# Uncharacterized protein (5570396) in Aedes aegypti

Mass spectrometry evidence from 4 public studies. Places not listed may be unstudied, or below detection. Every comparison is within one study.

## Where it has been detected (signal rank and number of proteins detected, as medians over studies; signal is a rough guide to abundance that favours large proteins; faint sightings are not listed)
- Aag-2 cells; rank 380 of 1400 (1 study)
- Aag-2 cells (Aedes aegypti with Chikungunya virus); rank 420 of 1300 (1 study)
- midgut; rank 760 of 2900 (1 study)
- testis (Aedes aegypti with Wolbachia pipientis); rank 790 of 2400 (1 study)
- larva; rank 560 of 860 (1 study)